== Deep proteome of human D283 Med medulloblastoma cells [1-398 of 9554] ==

D283 Med is a human medulloblastoma cell line established from a peritoneal metastasis of the tumour. Medulloblastoma is a malignant embryonal tumour of the cerebellum and the most common malignant brain tumour of childhood. Whole-cell lysate was digested with trypsin, and the peptides were split into many fractions before LC-MS/MS. The aim was deep coverage, including proteins that have rarely or never been detected by mass spectrometry.

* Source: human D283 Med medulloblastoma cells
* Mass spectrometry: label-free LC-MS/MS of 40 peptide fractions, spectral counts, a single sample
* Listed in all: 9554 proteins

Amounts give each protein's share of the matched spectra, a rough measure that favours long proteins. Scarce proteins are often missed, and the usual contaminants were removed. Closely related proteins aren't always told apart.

PRKDC (DNA-dependent protein kinase catalytic subunit): 0.43%; ACTB/ACTG1 (Actin, cytoplasmic 1): 0.43%; EEF1A1 (Elongation factor 1-alpha 1): 0.42%; HSPD1 (60 kDa heat shock protein, mitochondrial): 0.41%; TUBA1B (Tubulin alpha-1B chain): 0.39%; H2BC12/H2BC12L/H2BC5/… (Histone H2B type 1-K): 0.36%; H4C1 (Histone H4): 0.36%; HNRNPM (Heterogeneous nuclear ribonucleoprotein M): 0.32%; TUBB (Tubulin beta chain): 0.31%; HSP90AB1 (Heat shock protein HSP 90-beta): 0.23%; FLNA (Filamin-A): 0.22%; CLTC (Clathrin heavy chain 1): 0.22%; DYNC1H1 (Cytoplasmic dynein 1 heavy chain 1): 0.21%; ATP5F1B (ATP synthase F(1) complex subunit beta, mitochondrial): 0.21%; DHX9 (ATP-dependent RNA helicase A): 0.2%; H2AC4/H2AC25/H2AC6 (Histone H2A type 1-B/E): 0.2%; HSPA8 (Heat shock cognate 71 kDa protein): 0.2%; PARP1 (Poly [ADP-ribose] polymerase 1): 0.19%; FASN (Fatty acid synthase): 0.19%.
SFPQ (Splicing factor, proline- and glutamine-rich): 0.19%; GAPDH (Glyceraldehyde-3-phosphate dehydrogenase): 0.19%; MATR3 (Matrin-3): 0.19%; HNRNPA2B1 (Heterogeneous nuclear ribonucleoproteins A2/B1): 0.18%; PTBP1 (Polypyrimidine tract-binding protein 1): 0.18%; SYNE2 (Nesprin-2): 0.16%; HNRNPK (Heterogeneous nuclear ribonucleoprotein K): 0.16%; HNRNPL (Heterogeneous nuclear ribonucleoprotein L): 0.16%; PTPN13 (Tyrosine-protein phosphatase non-receptor type 13): 0.15%; ENO1 (Alpha-enolase): 0.15%; HSPA9 (Stress-70 protein, mitochondrial): 0.15%; HNRNPU (Heterogeneous nuclear ribonucleoprotein U): 0.14%; HNRNPH1 (Heterogeneous nuclear ribonucleoprotein H): 0.14%; HNRNPC (Heterogeneous nuclear ribonucleoproteins C1/C2): 0.14%; SNRNP200 (U5 small nuclear ribonucleoprotein 200 kDa helicase): 0.14%; ILF3 (Interleukin enhancer-binding factor 3): 0.14%; HSP90AA1 (Heat shock protein HSP 90-alpha): 0.14%; NCL (Nucleolin): 0.13%; G3BP1 (Ras GTPase-activating protein-binding protein 1): 0.13%.
ATP5F1A (ATP synthase F(1) complex subunit alpha, mitochondrial): 0.13%; EEF2 (Elongation factor 2): 0.13%; VIM (Vimentin): 0.13%; PRPF8 (Pre-mRNA-processing-splicing factor 8): 0.13%; XRCC5 (X-ray repair cross-complementing protein 5): 0.13%; CAD (Multifunctional protein CAD): 0.13%; GCN1 (Stalled ribosome sensor GCN1): 0.13%; VDAC2 (Non-selective voltage-gated ion channel VDAC2): 0.12%; NUMA1 (Nuclear mitotic apparatus protein 1): 0.12%; ILF2 (Interleukin enhancer-binding factor 2): 0.12%; NONO (Non-POU domain-containing octamer-binding protein): 0.12%; MACF1 (Microtubule-actin cross-linking factor 1, isoforms 1/2/3/4/5): 0.12%; NPM1 (Nucleophosmin): 0.11%; LRPPRC (Leucine-rich PPR motif-containing protein, mitochondrial): 0.11%; KHSRP (Far upstream element-binding protein 2): 0.11%; HSPA5 (Endoplasmic reticulum chaperone BiP): 0.11%; PKM (Pyruvate kinase PKM): 0.11%; MDN1 (Midasin): 0.11%; IPO5 (Importin-5): 0.11%.
HUWE1 (E3 ubiquitin-protein ligase HUWE1): 0.11%; SLC25A5 (ADP/ATP translocase 2): 0.11%; PRDX1 (Peroxiredoxin-1): 0.1%; SUPT16H (FACT complex subunit SPT16): 0.1%; HNRNPA1 (Heterogeneous nuclear ribonucleoprotein A1): 0.1%; WDR1 (WD repeat-containing protein 1): 0.1%; ADAR (Double-stranded RNA-specific adenosine deaminase): 0.1%; SRRM2 (Serine/arginine repetitive matrix protein 2): 0.1%; ACLY (ATP-citrate synthase): 0.1%; LDHA (L-lactate dehydrogenase A chain): 0.097%; RPL4 (Large ribosomal subunit protein uL4): 0.097%; LMNB1 (Lamin-B1): 0.097%; AHNAK (Neuroblast differentiation-associated protein AHNAK): 0.097%; SPTAN1 (Spectrin alpha chain, non-erythrocytic 1): 0.097%; TLN1 (Talin-1): 0.096%; SPTBN1 (Spectrin beta chain, non-erythrocytic 1): 0.096%; H1-5 (Histone H1.5): 0.094%; SHMT2 (Serine hydroxymethyltransferase, mitochondrial): 0.094%; TOP2B (DNA topoisomerase 2-beta): 0.094%.
LDHB (L-lactate dehydrogenase B chain): 0.093%; EPRS1 (Bifunctional glutamate/proline--tRNA ligase): 0.093%; MACROH2A1 (Core histone macro-H2A.1): 0.092%; DDX17 (Probable ATP-dependent RNA helicase DDX17): 0.091%; ELAVL2 (ELAV-like protein 2): 0.09%; FLNB (Filamin-B): 0.09%; SDHA (Succinate dehydrogenase [ubiquinone] flavoprotein subunit, mitochondrial): 0.09%; RANBP2 (E3 SUMO-protein ligase RanBP2): 0.09%; RBM14 (RNA-binding protein 14): 0.089%; HNRNPR (Heterogeneous nuclear ribonucleoprotein R): 0.089%; XPO1 (Exportin-1): 0.088%; PLEC (Plectin): 0.088%; SF3B1 (Splicing factor 3B subunit 1): 0.087%; RNF213 (E3 ubiquitin-protein ligase RNF213): 0.087%; HSP90B1 (Endoplasmin): 0.086%; TMPO (Lamina-associated polypeptide 2, isoform alpha): 0.085%; RPN1 (Dolichyl-diphosphooligosaccharide--protein glycosyltransferase subunit 1): 0.084%; RPS3A (Small ribosomal subunit protein eS1): 0.084%; RPS3 (Small ribosomal subunit protein uS3): 0.084%.
DST (Dystonin): 0.083%; CHD4 (Chromodomain-helicase-DNA-binding protein 4): 0.083%; HADHA (Trifunctional enzyme subunit alpha, mitochondrial): 0.083%; KTN1 (Kinectin): 0.083%; IGF2BP1 (Insulin-like growth factor 2 mRNA-binding protein 1): 0.082%; DHX15 (ATP-dependent RNA helicase DHX15): 0.082%; HSPE1 (10 kDa heat shock protein, mitochondrial): 0.082%; ATP2A2 (Sarcoplasmic/endoplasmic reticulum calcium ATPase 2): 0.081%; TRIM28 (Transcription intermediary factor 1-beta): 0.081%; TRRAP (Transformation/transcription domain-associated protein): 0.08%; SF3B3 (Splicing factor 3B subunit 3): 0.08%; SLC25A3 (Solute carrier family 25 member 3): 0.079%; HKDC1 (Hexokinase HKDC1): 0.079%; H1-4/H1-2 (Histone H1.4): 0.079%; NOMO2 (BOS complex subunit NOMO2): 0.079%; RBMX (RNA-binding motif protein, X chromosome): 0.078%; DDX3X (ATP-dependent RNA helicase DDX3X): 0.078%; PRDX6 (Peroxiredoxin-6): 0.078%; ALDOA (Fructose-bisphosphate aldolase A): 0.077%.
TOP2A (DNA topoisomerase 2-alpha): 0.076%; FH (Fumarate hydratase, mitochondrial): 0.076%; RPS2 (Small ribosomal subunit protein uS5): 0.076%; UBR4 (E3 ubiquitin-protein ligase UBR4): 0.076%; U2AF2 (Splicing factor U2AF 65 kDa subunit): 0.076%; COPA (Coatomer subunit alpha): 0.075%; ARHGEF2 (Rho guanine nucleotide exchange factor 2): 0.075%; DHX30 (ATP-dependent RNA helicase DHX30): 0.075%; NOP56 (Nucleolar protein 56): 0.074%; SRSF1 (Serine/arginine-rich splicing factor 1): 0.074%; FEN1 (Flap endonuclease 1): 0.074%; PCK2 (Phosphoenolpyruvate carboxykinase [GTP], mitochondrial): 0.074%; RACK1 (Small ribosomal subunit protein RACK1): 0.073%; EFTUD2 (116 kDa U5 small nuclear ribonucleoprotein component): 0.072%; XRCC6 (X-ray repair cross-complementing protein 6): 0.072%; PGK1 (Phosphoglycerate kinase 1): 0.072%; SDK2 (Protein sidekick-2): 0.072%; P4HB (Protein disulfide-isomerase): 0.071%; RPLP0 (Large ribosomal subunit protein uL10): 0.071%.
SMARCA5 (SWI/SNF-related matrix-associated actin-dependent regulator of chromatin subfamily A member 5): 0.071%; HCFC1 (Host cell factor 1): 0.071%; PABPC1 (Polyadenylate-binding protein 1): 0.07%; SPATS2L (SPATS2-like protein): 0.07%; ATP2B4 (Plasma membrane calcium-transporting ATPase 4): 0.069%; VDAC3 (Non-selective voltage-gated ion channel VDAC3): 0.069%; CCT8 (T-complex protein 1 subunit theta): 0.069%; RPL7A (Large ribosomal subunit protein eL8): 0.069%; DPYSL3 (Dihydropyrimidinase-related protein 3): 0.068%; LARP1 (La-related protein 1): 0.068%; HMGB1 (High mobility group protein B1): 0.068%; DDX1 (ATP-dependent RNA helicase DDX1): 0.068%; DDX21 (Nucleolar RNA helicase 2): 0.068%; NCOR2 (Nuclear receptor corepressor 2): 0.067%; PYGB (Glycogen phosphorylase, brain form): 0.067%; HNRNPA3 (Heterogeneous nuclear ribonucleoprotein A3): 0.067%; RPL3 (Large ribosomal subunit protein uL3): 0.067%; CKAP5 (Cytoskeleton-associated protein 5): 0.067%; RPL6 (Large ribosomal subunit protein eL6): 0.066%.
RPN2 (Dolichyl-diphosphooligosaccharide--protein glycosyltransferase subunit 2): 0.065%; RPL7 (Large ribosomal subunit protein uL30): 0.065%; RPLP2 (Large ribosomal subunit protein P2): 0.065%; HSPB1 (Heat shock protein beta-1): 0.064%; CTNND1 (Catenin delta-1): 0.064%; CCT5 (T-complex protein 1 subunit epsilon): 0.064%; VDAC1 (Non-selective voltage-gated ion channel VDAC1): 0.064%; EEF1G (Elongation factor 1-gamma): 0.064%; TUFM (Elongation factor Tu, mitochondrial): 0.064%; UBR5 (E3 ubiquitin-protein ligase UBR5): 0.063%; GOLGB1 (Golgin subfamily B member 1): 0.063%; UGGT1 (UDP-glucose:glycoprotein glucosyltransferase 1): 0.063%; FREM2 (FRAS1-related extracellular matrix protein 2): 0.062%; FUBP1 (Far upstream element-binding protein 1): 0.062%; DDX5 (Probable ATP-dependent RNA helicase DDX5): 0.062%; PYCR1 (Pyrroline-5-carboxylate reductase 1, mitochondrial): 0.062%; STAG2 (Cohesin subunit SA-2): 0.062%; MKI67 (Proliferation marker protein Ki-67): 0.061%; ADNP (Activity-dependent neuroprotector homeobox protein): 0.061%.
NAT10 (RNA cytidine acetyltransferase): 0.061%; SERPINH1 (Serpin H1): 0.061%; MYH9 (Myosin-9): 0.061%; HSPA1B (Heat shock 70 kDa protein 1B): 0.061%; NNT (NAD(P) transhydrogenase, mitochondrial): 0.061%; GANAB (Neutral alpha-glucosidase AB): 0.06%; ALDH18A1 (Delta-1-pyrroline-5-carboxylate synthase): 0.06%; TOP1 (DNA topoisomerase 1): 0.06%; DDB1 (DNA damage-binding protein 1): 0.06%; PRDX3 (Thioredoxin-dependent peroxide reductase, mitochondrial): 0.059%; KPNB1 (Importin subunit beta-1): 0.059%; POGZ (Pogo transposable element with ZNF domain): 0.059%; CNOT1 (CCR4-NOT transcription complex subunit 1): 0.059%; ZNF462 (Zinc finger protein 462): 0.058%; IMMT (MICOS complex subunit MIC60): 0.058%; ACIN1 (Apoptotic chromatin condensation inducer in the nucleus): 0.057%; EIF3A (Eukaryotic translation initiation factor 3 subunit A): 0.057%; UPF1 (Regulator of nonsense transcripts 1): 0.057%; ACO2 (Aconitate hydratase, mitochondrial): 0.057%.
HEATR1 (HEAT repeat-containing protein 1): 0.057%; PDCD11 (Protein RRP5 homolog): 0.057%; CCT2 (T-complex protein 1 subunit beta): 0.057%; EDC4 (Enhancer of mRNA-decapping protein 4): 0.057%; PPIB (Peptidyl-prolyl cis-trans isomerase B): 0.056%; MTHFD1 (C-1-tetrahydrofolate synthase, cytoplasmic): 0.056%; CHAMP1 (Chromosome alignment-maintaining phosphoprotein 1): 0.056%; COPB1 (Coatomer subunit beta): 0.056%; DSP (Desmoplakin): 0.056%; RPS4X (Small ribosomal subunit protein eS4, X isoform): 0.056%; CCT3 (T-complex protein 1 subunit gamma): 0.056%; ASCC3 (Activating signal cointegrator 1 complex subunit 3): 0.056%; RPS18 (Small ribosomal subunit protein uS13): 0.056%; PCBP1 (Poly(rC)-binding protein 1): 0.056%; ATAD2 (ATPase family AAA domain-containing protein 2): 0.056%; UQCRC2 (Cytochrome b-c1 complex subunit 2, mitochondrial): 0.056%; PHB2 (Prohibitin-2): 0.056%; MCM3 (DNA replication licensing factor MCM3): 0.056%; PA2G4 (Proliferation-associated protein 2G4): 0.056%.
SF3B2 (Splicing factor 3B subunit 2): 0.055%; CCT7 (T-complex protein 1 subunit eta): 0.055%; PDIA3 (Protein disulfide-isomerase A3): 0.055%; VARS1 (Valine--tRNA ligase): 0.055%; ACACA (Acetyl-CoA carboxylase 1): 0.055%; RPL17 (Large ribosomal subunit protein uL22): 0.055%; RPL10A (Large ribosomal subunit protein uL1): 0.055%; CSE1L (Exportin-2): 0.054%; HERC2 (E3 ubiquitin-protein ligase HERC2): 0.054%; PHGDH (D-3-phosphoglycerate dehydrogenase): 0.054%; PRPF19 (Pre-mRNA-processing factor 19): 0.054%; MYCBP2 (E3 ubiquitin-protein ligase MYCBP2): 0.054%; SERBP1 (SERPINE1 mRNA-binding protein 1): 0.054%; TPR (Nucleoprotein TPR): 0.054%; ACSL3 (Fatty acid CoA ligase Acsl3): 0.054%; IARS1 (Isoleucine--tRNA ligase, cytoplasmic): 0.054%; HNRNPDL (Heterogeneous nuclear ribonucleoprotein D-like): 0.054%; SMCHD1 (Structural maintenance of chromosomes flexible hinge domain-containing protein 1): 0.053%; UTP20 (Small subunit processome component 20 homolog): 0.053%.
DDX46 (Probable ATP-dependent RNA helicase DDX46): 0.053%; LMNA (Prelamin-A/C): 0.052%; RPL9 (Large ribosomal subunit protein uL6): 0.052%; DNMT1 (DNA (cytosine-5)-methyltransferase 1): 0.052%; MTOR (Serine/threonine-protein kinase mTOR): 0.052%; TCOF1 (Treacle protein): 0.052%; PRRC2C (Protein PRRC2C): 0.052%; RPL8 (Large ribosomal subunit protein uL2): 0.052%; MDH2 (Malate dehydrogenase, mitochondrial): 0.051%; GEMIN5 (Gem-associated protein 5): 0.051%; RPL26 (Large ribosomal subunit protein uL24): 0.051%; CPNE3 (Copine-3): 0.051%; GNB1 (Guanine nucleotide-binding protein G(I)/G(S)/G(T) subunit beta-1): 0.051%; SND1 (Staphylococcal nuclease domain-containing protein 1): 0.05%; GTF2I (General transcription factor II-I): 0.05%; NOP58 (Nucleolar protein 58): 0.05%; MCM2 (DNA replication licensing factor MCM2): 0.05%; TCP1 (T-complex protein 1 subunit alpha): 0.05%; DARS1 (Aspartate--tRNA ligase, cytoplasmic): 0.05%.
MCM5 (DNA replication licensing factor MCM5): 0.05%; NUP210 (Nuclear pore membrane glycoprotein 210): 0.05%; ARID1A (AT-rich interactive domain-containing protein 1A): 0.049%; SMC1A (Structural maintenance of chromosomes protein 1A): 0.049%; UBA1 (Ubiquitin-like modifier-activating enzyme 1): 0.049%; RPS8 (Small ribosomal subunit protein eS8): 0.049%; ECPAS (Proteasome adapter and scaffold protein ECM29): 0.049%; IQGAP1 (Ras GTPase-activating-like protein IQGAP1): 0.049%; NUP153 (Nuclear pore complex protein Nup153): 0.049%; SYNCRIP (Heterogeneous nuclear ribonucleoprotein Q): 0.049%; RCC2 (Protein RCC2): 0.049%; LARS1 (Leucine--tRNA ligase, cytoplasmic): 0.049%; ZFR (Zinc finger RNA-binding protein): 0.049%; MTDH (Protein LYRIC): 0.049%; GART (Trifunctional purine biosynthetic protein adenosine-3): 0.048%; SEC16A (Protein transport protein Sec16A): 0.048%; POLR2A (DNA-directed RNA polymerase II subunit RPB1): 0.048%; HYOU1 (Hypoxia up-regulated protein 1): 0.048%; RAB11A (Ras-related protein Rab-11A): 0.048%.
HNRNPA0 (Heterogeneous nuclear ribonucleoprotein A0): 0.048%; U2SURP (U2 snRNP-associated SURP motif-containing protein): 0.048%; NPEPPS (Puromycin-sensitive aminopeptidase): 0.047%; AHCTF1 (Protein ELYS): 0.047%; ATP1A1 (Sodium/potassium-transporting ATPase subunit alpha-1): 0.047%; MAP4 (Microtubule-associated protein 4): 0.047%; YWHAZ (14-3-3 protein zeta/delta): 0.047%; MSH6 (DNA mismatch repair protein Msh6): 0.047%; TNPO1 (Transportin-1): 0.046%; RPS19 (Small ribosomal subunit protein eS19): 0.046%; WDR33 (pre-mRNA 3' end processing protein WDR33): 0.046%; EIF4G1 (Eukaryotic translation initiation factor 4 gamma 1): 0.046%; PDS5B (Sister chromatid cohesion protein PDS5 homolog B): 0.046%; HNRNPD (Heterogeneous nuclear ribonucleoprotein D0): 0.046%; SACS (Sacsin): 0.045%; CYFIP1 (Cytoplasmic FMR1-interacting protein 1): 0.045%; ATP13A1 (Endoplasmic reticulum transmembrane helix translocase): 0.045%; FKBP4 (Peptidyl-prolyl cis-trans isomerase FKBP4): 0.045%; TOMM70 (Mitochondrial import receptor subunit TOM70): 0.045%.
PRRC2A (Protein PRRC2A): 0.045%; AKAP13 (A-kinase anchor protein 13): 0.045%; DKC1 (H/ACA ribonucleoprotein complex subunit DKC1): 0.045%; IARS2 (Isoleucine--tRNA ligase, mitochondrial): 0.045%; SON (Protein SON): 0.045%; HECTD4 (Probable E3 ubiquitin-protein ligase HECTD4): 0.045%; KDM3B (Lysine-specific demethylase 3B): 0.045%; DDX42 (ATP-dependent RNA helicase DDX42): 0.045%; CDK1 (Cyclin-dependent kinase 1): 0.045%; NUP205 (Nuclear pore complex protein Nup205): 0.045%; ANXA6 (Annexin A6): 0.045%; HTT (Huntingtin): 0.045%; TJP1 (Tight junction protein 1): 0.045%; AP2B1 (AP-2 complex subunit beta): 0.045%; HNRNPUL2 (Heterogeneous nuclear ribonucleoprotein U-like protein 2): 0.045%; MYBBP1A (Myb-binding protein 1A): 0.045%; DOCK9 (Dedicator of cytokinesis protein 9): 0.045%; STAU2 (Double-stranded RNA-binding protein Staufen homolog 2): 0.044%; TRAP1 (Heat shock protein 75 kDa, mitochondrial): 0.044%.
DECR1 (2,4-dienoyl-CoA reductase [(3E)-enoyl-CoA-producing], mitochondrial): 0.044%; TFRC (Transferrin receptor protein 1): 0.044%; SUPT6H (Transcription elongation factor SPT6): 0.044%; GTF3C1 (General transcription factor 3C polypeptide 1): 0.044%; YLPM1 (YLP motif-containing protein 1): 0.044%; TUBB3 (Tubulin beta-3 chain): 0.044%; RAD23B (UV excision repair protein RAD23 homolog B): 0.044%; UBAP2L (Ubiquitin-associated protein 2-like): 0.044%; LRRC47 (Leucine-rich repeat-containing protein 47): 0.044%; POLRMT (DNA-directed RNA polymerase, mitochondrial): 0.044%; COPB2 (Coatomer subunit beta'): 0.044%; SEC63 (Translocation protein SEC63 homolog): 0.044%; PSMD1 (26S proteasome non-ATPase regulatory subunit 1): 0.044%; CAND1 (Cullin-associated NEDD8-dissociated protein 1): 0.044%; EIF4A1 (Eukaryotic initiation factor 4A-I): 0.043%; RPS5 (Small ribosomal subunit protein uS7): 0.043%; CALR (Calreticulin): 0.043%; ALDH7A1 (Alpha-aminoadipic semialdehyde dehydrogenase): 0.043%; BAZ1B (Tyrosine-protein kinase BAZ1B): 0.043%.
NUP155 (Nuclear pore complex protein Nup155): 0.043%; FBL (rRNA 2'-O-methyltransferase fibrillarin): 0.043%; HNRNPUL1 (Heterogeneous nuclear ribonucleoprotein U-like protein 1): 0.043%; BMS1 (Ribosome biogenesis protein BMS1 homolog): 0.043%; MCM4 (DNA replication licensing factor MCM4): 0.043%; HSD17B4 (Peroxisomal multifunctional enzyme type 2): 0.043%; IGF2R (Cation-independent mannose-6-phosphate receptor): 0.043%; UCHL1 (Ubiquitin carboxyl-terminal hydrolase isozyme L1): 0.043%; ELAVL1 (ELAV-like protein 1): 0.042%; SET (Protein SET): 0.042%; SMARCA4 (SWI/SNF-related matrix-associated actin-dependent regulator of chromatin subfamily A member 4): 0.042%; RFC1 (Replication factor C subunit 1): 0.042%; CHERP (Calcium homeostasis endoplasmic reticulum protein): 0.042%; RPSA (Small ribosomal subunit protein uS2): 0.042%; POLDIP3 (Polymerase delta-interacting protein 3): 0.042%; COPG1 (Coatomer subunit gamma-1): 0.042%; SF3A1 (Splicing factor 3A subunit 1): 0.042%; ACOT2 (Acyl-coenzyme A thioesterase 2, mitochondrial): 0.042%; TKT (Transketolase): 0.042%.
EP400 (E1A-binding protein p400): 0.042%; GSTP1 (Glutathione S-transferase P): 0.042%; SMARCC1 (SWI/SNF complex subunit SMARCC1): 0.042%; PLRG1 (Pleiotropic regulator 1): 0.042%; CCT6A (T-complex protein 1 subunit zeta): 0.042%; SSRP1 (FACT complex subunit SSRP1): 0.042%; HDLBP (Vigilin): 0.042%; INTS3 (Integrator complex subunit 3): 0.042%; CKMT1A (Creatine kinase U-type, mitochondrial): 0.042%; RBM26 (RNA-binding protein 26): 0.042%; PES1 (Pescadillo homolog): 0.041%; FAT4 (Protocadherin Fat 4): 0.041%; RPL11 (Large ribosomal subunit protein uL5): 0.041%; H1-10 (Histone H1.10): 0.041%; FUBP3 (Far upstream element-binding protein 3): 0.041%; MYO6 (Unconventional myosin-VI): 0.041%; TPI1 (Triosephosphate isomerase): 0.041%; RPS10 (Small ribosomal subunit protein eS10): 0.041%; DDX18 (ATP-dependent RNA helicase DDX18): 0.041%.
H3C1 (Histone H3.1): 0.041%; DMXL1 (DmX-like protein 1): 0.041%; TBR1 (T-box brain protein 1): 0.041%; NDUFS2 (NADH dehydrogenase [ubiquinone] iron-sulfur protein 2, mitochondrial): 0.041%; CS (Citrate synthase, mitochondrial): 0.04%; RSL1D1 (Ribosomal L1 domain-containing protein 1): 0.04%; KMT2A (Histone-lysine N-methyltransferase 2A): 0.04%; POLR1A (DNA-directed RNA polymerase I subunit RPA1): 0.04%; SYMPK (Symplekin): 0.04%; MTA1 (Metastasis-associated protein MTA1): 0.04%; CPD (Carboxypeptidase D): 0.04%; GPD2 (Glycerol-3-phosphate dehydrogenase, mitochondrial): 0.04%; FN1 (Fibronectin): 0.04%; BIRC6 (Dual E2 ubiquitin-conjugating enzyme/E3 ubiquitin-protein ligase BIRC6): 0.04%; RPL30 (Large ribosomal subunit protein eL30): 0.04%; RPL13A (Large ribosomal subunit protein uL13): 0.04%; HDAC2 (Histone deacetylase 2): 0.04%; CCT4 (T-complex protein 1 subunit delta): 0.04%; DIS3 (Exosome complex exonuclease RRP44): 0.04%.
PDS5A (Sister chromatid cohesion protein PDS5 homolog A): 0.04%; H1-0 (Histone H1.0): 0.04%; GMPS (GMP synthase [glutamine-hydrolyzing]): 0.04%; RPL23A (Large ribosomal subunit protein uL23): 0.04%; POP1 (Ribonucleases P/MRP protein subunit POP1): 0.04%; QARS1 (Glutamine--tRNA ligase): 0.04%; RPS15A (Small ribosomal subunit protein uS8): 0.04%; EIF3L (Eukaryotic translation initiation factor 3 subunit L): 0.04%; AQR (RNA helicase aquarius): 0.039%; CENPF (Centromere protein F): 0.039%; PRPF6 (Pre-mRNA-processing factor 6): 0.039%; ACAT1 (Acetyl-CoA acetyltransferase, mitochondrial): 0.039%; TPX2 (Targeting protein for Xklp2): 0.039%; NDUFS1 (NADH-ubiquinone oxidoreductase 75 kDa subunit, mitochondrial): 0.039%; EMC1 (ER membrane protein complex subunit 1): 0.039%; KMT2D (Histone-lysine N-methyltransferase 2D): 0.039%; PHIP (PH-interacting protein): 0.039%; HADHB (Trifunctional enzyme subunit beta, mitochondrial): 0.039%.

The most frequently identified proteins are the usual core of a proliferating cell line: cytoskeletal actin and tubulin, translation elongation factors, chaperones, histones and a large set of hnRNPs and splicing factors. Because levels are based on spectral counts, very large proteins such as DNA-PKcs (PRKDC), dynein heavy chain, nesprin-2 and MACF1 rank higher than their molar abundance would suggest.